## C4A, Complement component 4A in Bos taurus

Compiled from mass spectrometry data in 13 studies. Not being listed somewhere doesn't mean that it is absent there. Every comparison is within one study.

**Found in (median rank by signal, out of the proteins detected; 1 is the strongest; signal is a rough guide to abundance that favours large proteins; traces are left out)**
- vitreous humor; #49 of 1200 (1 study)
- blood plasma; #79 of 220 (2 studies, 66 to 92)
- cottage cheese (microbial community with Bos taurus); #170 of 700 (1 study)
- milk; #140 of 410 (2 studies, 53 to 220)
- yogurt (microbial community with Bos taurus); #210 of 580 (1 study)
- blastocyst; #500 of 2300 (1 study)
- milk (Bos mutus with Bos taurus); #220 of 410 (1 study)
- sour cream (microbial community with Bos taurus); #280 of 400 (1 study)
- myoblasts; #1000 of 4800 (1 study)
- corpus luteum; #960 of 1700 (1 study)
- Brie cheese (microbial community with Bos taurus); #960 of 1400 (1 study)
- peripheral blood lymphocytes; #1300 of 1900 (1 study)
- submandibular gland; #1800 of 3100 (1 study)

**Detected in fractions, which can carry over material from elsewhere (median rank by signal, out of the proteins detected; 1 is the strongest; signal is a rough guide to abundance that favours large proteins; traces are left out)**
- vitreous humor, extracellular vesicles; #19 of 970 (1 study)
- blood serum, filter-retained particles; #230 of 1100 (1 study)
- uterine fluid, extracellular vesicles; #490 of 2100 (1 study)
- ovarian medulla, decellularized extracellular matrix; #630 of 2200 (1 study)

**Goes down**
- estrous cycle day 8-12 vs day 5-7 [corpus luteum of German Fleckvieh dairy cows]: 1.9x (n=8)
- conventional differentiation medium vs undifferentiated myoblasts in myoblast medium [primary bovine myoblast lines derived from skeletal muscle and expanded in culture]: 2.4x (n=2)

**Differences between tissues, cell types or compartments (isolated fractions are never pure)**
- ovarian cortex vs ovarian medulla [Bos taurus decellularized extracellular matrix]: 1.6x lower (n=10)